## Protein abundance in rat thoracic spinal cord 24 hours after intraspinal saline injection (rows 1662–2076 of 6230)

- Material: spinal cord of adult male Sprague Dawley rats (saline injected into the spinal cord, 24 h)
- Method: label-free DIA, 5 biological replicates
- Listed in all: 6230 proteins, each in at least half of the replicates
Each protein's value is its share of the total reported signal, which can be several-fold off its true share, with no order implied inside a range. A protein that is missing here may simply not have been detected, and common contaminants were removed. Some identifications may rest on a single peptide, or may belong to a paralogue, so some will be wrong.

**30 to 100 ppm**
A2m; Abcf3; Abhd12; Abhd14b; Abi1; Abr; AC132020.1; Acadm; Acan; Acot2; Actr10; Acyp1; Ada; Afg3l2; Afm; Agpat4; Agps; Agt; Ahsg; Aifm1; Aimp2; Aip; Ak4; Aldh1b1; Ankrd44; Anp32a; Anp32b; Anpep; Arf4; Arf6.
Arfgef3; Arhgef1; Arhgef11; Arl6; Arl8a; Arpp19; Asl; Atad1; Atg9a; Atl2; Atp2b4; Atp5if1; Atp6ap1; Atxn10; Atxn2; Bbs1; Bcam; Bola2l2; C1h19orf12; C1qa; Ca1; Cad; Cadm2; Camsap1; Caskin1; Cavin1; Cavin2; Cdc34; Cdh13; Cdk16.
Cdk5; Chchd3; Cit; Clasp2; Clic1; Cmbl; Cnnm1; Cntfr; Cntn2; Cntnap2; Cog7; Commd8; Cops5; Cops6; Cops8; Coq5; Cox6a1; Cox7c; Cpne2; Crat; Crym; Cryz; Csnk2a1; Csnk2b; Ctbp1; Ctnnb1; Ctnnbl1; Ctnnd2; Cul2; Cuta.
Cyb5a; Cyb5b; Dao; Dcaf7; Dmtn; Dmwd; Dmxl2; Dnaja1; Dnm2; Dock4; Dpy19l1; Dusp15; Dync1i2; Dynlt3; Dzank1; Ecpas; Eftud2; Ehd2; Elob; Elovl5; Emb; Emc2; Enpp4; ENSRNOG00000063289; ENSRNOG00000064101; ENSRNOG00000067246; Erc2; Etfdh; Ethe1; Etl4.
Fahd1; Fam120c; Fam177a1; Fam210a; Fdps; Fkbp2; Flii; Fn3krp; Fnta; Fryl; Fus; Gaa; Gabbr1; Gad2; Gart; Gde1; Ggt7; Git1; Gnaz; Gnb5; Gng3; Gpld1; Gps1; Gpt; Gpx1; Grpel1; Gsk3a; Gsk3b; Gsr; Gucy1b1.
Guk1; Hars2; Hbs1l; Hcn2; Hdlbp; Hexb; Hibch; Hmgcl; Hnrnpab; Hnrnpm; Hras; Hspb8; Huwe1; Hyou1; Impdh2; Ipo5; Ipo7; Itih5; Itpk1; Jup; Kbtbd11; Kcnab1; Kctd12; Khdrbs1; Kif1a; Kyat1; Kyat3; L1cam; Lama2; Lamp5.
Larp1; Lcp1; Lgi1; Lhpp; Lman2; LOC134480154; Lpin1; Lsm8; Ly6h; Lynx1; Lypla2; Macrod1; Map2k6; Map7d1; Mapk8ip3; Mapk9; Mat2b; Matr3; Mcam; Mccc2; Mcee; Me2; Mfsd6; Mgll; Mgst1; Micall1; Mon2; Mrpl13; Msra; Mt-nd1.
Mtarc2; Mtx2; Mycbp2; Myl11; Mylk; Myo6; Myof; Ndufb1; Niban1; Nid2; Ninj2; Nlgn2; Nmi; Npepl1; Nt5c3a; Ntm; Nudt2; Nudt3; Nudt5; Nup98; Oat; Ogn; Osbp; Oscp1; Osgep; Oxsr1; Pacs1; Pacsin2; Pak1; Pbdc1.
Pcp4; Pcyt1b; Pcyt2; Pde11a; Pdpr; Pepd; Pfas; Pgm5; Phf24; Phyhip; Pip4k2c; Plaa; Plcd1; Plcl2; Plxnb1; Pnpla8; Ppm1a; Ppp1r9b; Ppp3cb; Prkar1b; Prkcg; Prkra; Prmt5; Prorsd1; Psip1; Psmb5; Psmc1; Psmc6; Psmd1; Psmd7.
Psmd9; Psme1; Ptma; Ptprn2; Qki; Rab21; Rab23; Rab27b; Rabep2; Rabggta; Ralgps1; Rap1gap; Rap2a; Rapgef1; Rbmx; Relch; Reps1; Rheb; Rhoc; Rhot1; Rhot2; Ripor2; Rnf214; Rnmt; Rpl13; Rpl14; Rpl18; Rpl18a; Rpl22; Rpl3.
Rpl31; Rpl31-ps10; Rpl32; Rpl36; Rpl38; Rpl4; Rpl5; Rpl8; Rps12l9; Rps17; Rps4x; Rtca; Ryr2; S100a6; Sarnp; Scn4b; Scrn3; Sec24c; Septin3; Serpina1; Serpinb9; Serpinh1; Sfpq; Sgta; Sh3bgrl2; Sh3gl1; Sirt5; Slc25a13; Slc25a18; Slc25a20.
Slc27a3; Slc44a2; Slc7a10; Slc9a7; Slmap; Smap1; Smarcc2; Smcr8; Snph; Snrpd3; Snta1; Sntb2; Snx27; Snx5; Snx6; Sort1; Sos1; Sparcl1; Spr; Srsf1; Srsf5; Ssb; Sspn; Stmn2; Strap; Stx12; Stxbp6; Suclg2; Sugt1; Syncrip.
Syngap1; Tacc1; Tbc1d22a; Tbrg4; Tcp11l1; Tenm4; Them4; Tigar; Timm13; Timm50; Timm9; Tmed10; Tmed4; Tmem35a; Tmpo; Tmsb4x; Tomm22; Tomm34; Tomm40; Tph2; Trappc2l; Trappc3; Trappc4; Trim56; Tubg1; Txn2; Tyro3; Uap1; Ube2i; Ube2k.
Ube3a; Ube4a; Ubxn6; Uchl5; Upp1; Uso1; Usp31; Usp54; Utrn; Vapb; Vldlr; Vps13a; Vps26a; Vps26b; Vps29; Vps33a; Vps41; Vps45; Washc5; Wasl; Wdr7; Ykt6; Zer1; Zw10; Zwint.